## Caenorhabditis elegans RRM domain-containing protein (rbm-3.1)

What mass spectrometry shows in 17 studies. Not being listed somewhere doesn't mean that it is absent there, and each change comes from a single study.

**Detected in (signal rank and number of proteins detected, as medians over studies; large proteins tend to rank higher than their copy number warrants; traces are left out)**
- gonad: no. 280 of 2500 (1 study)
- whole organism: no. 670 of 4000 (4 studies, 320 to 1300)
- embryo: no. 500 of 1900 (1 study)
- whole animal: no. 1100 of 4300 (3 studies, 700 to 3100)
- intestine: no. 920 of 2100 (1 study)
- young adult: no. 1300 of 3000 (2 studies, 420 to 2200)
- whole worm: no. 930 of 1400 (1 study)
- whole body: no. 1200 of 1800 (3 studies, 560 to 2900)

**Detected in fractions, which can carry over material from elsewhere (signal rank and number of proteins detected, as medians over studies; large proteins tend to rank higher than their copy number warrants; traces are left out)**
- whole-animal lysate, soluble fraction: no. 850 of 4000 (1 study)

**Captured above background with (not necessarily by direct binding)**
- TurboID::NPP-14 pull-down vs TurboID::PIE-1 3'UTR control — TurboID proximity-labelling pull-downs from adult Caenorhabditis elegans — 2.3x (n=3)

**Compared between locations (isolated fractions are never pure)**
- gonad vs intestine, single-worm tissue — Caenorhabditis elegans — 6x higher (n=6)
- gonad vs intestine, tissue pooled from five worms — Caenorhabditis elegans — 4.1x higher (n=4)
- gonad vs intestine — Caenorhabditis elegans — 3.4x higher (n=3)